# GOT2 Aspartate aminotransferase, mitochondrial in Bos taurus

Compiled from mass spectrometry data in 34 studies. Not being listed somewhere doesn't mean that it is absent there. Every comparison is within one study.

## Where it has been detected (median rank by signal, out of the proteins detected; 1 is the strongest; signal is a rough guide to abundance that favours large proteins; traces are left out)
• liver: #15 of 720 (1 study)
• rumen wall: #39 of 560 (1 study)
• granulosa cells: #120 of 4100 (1 study)
• submandibular gland: #110 of 3100 (1 study)
• cerebral cortex: #79 of 1200 (1 study)
• kidney: #170 of 5200 (1 study)
• longissimus thoracis muscle: #63 of 600 (1 study)
• myoblasts: #200 of 4800 (1 study)
• anterior pituitary: #180 of 3800 (1 study)
• corpus luteum: #130 of 1700 (1 study)
• skeletal muscle: #94 of 580 (2 studies, 72 to 120)
• arcuate nucleus: #260 of 4300 (1 study)
• 4-6 cell embryo: #170 of 1600 (1 study)
• endometrial epithelial cells: #190 of 1700 (1 study)
• 8-12 cell embryo: #210 of 1600 (1 study)
• sperm: #240 of 1700 (3 studies, 230 to 300)
• rumen epithelium: #330 of 3000 (1 study)
• embryo: #250 of 1700 (1 study)
• cumulus cells: #290 of 2100 (1 study)
• soft palate epithelial cells (Bos taurus with Foot-and-mouth disease virus): #310 of 2400 (1 study)
• blastocyst: #340 of 2200 (2 studies, 190 to 480)
• peripheral blood lymphocytes: #320 of 1900 (1 study)
• MDBK cells (Bos taurus with Caprine alphaherpesvirus 1): #420 of 3100 (1 study)
• testis: #520 of 4400 (1 study)
• MDBK cells: #440 of 3100 (1 study)
• foodcrust: #160 of 230 (1 study)
• milk somatic cells: #500 of 1500 (1 study)
• oocytes: #410 of 840 (1 study)

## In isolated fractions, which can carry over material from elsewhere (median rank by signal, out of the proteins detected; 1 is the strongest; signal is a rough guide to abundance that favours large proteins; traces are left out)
• heart, mitochondria: #46 of 3500 (1 study)
• rod outer segments, membranes: #160 of 2900 (1 study)
• retinal rod outer segment discs, membranes: #73 of 380 (1 study)
• ovarian medulla, decellularized extracellular matrix: #520 of 2200 (1 study)
• oviduct, decellularized extracellular matrix: #660 of 2500 (1 study)

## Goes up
• culture medium of knee articular cartilage explants from 1-2-week-old calves; dexamethasone vs none, both with injury plus cytokines: 2.2-fold (n=3)
• corpus luteum of German Fleckvieh dairy cows; pregnancy month 1-2 vs estrous cycle day 8-12: 1.9-fold (n=8)

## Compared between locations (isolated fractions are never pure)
• insoluble fraction of lens cortex fiber cells from bovine lenses; outer cortex region 1 vs outer cortex region 2: 2.2-fold lower (n=4)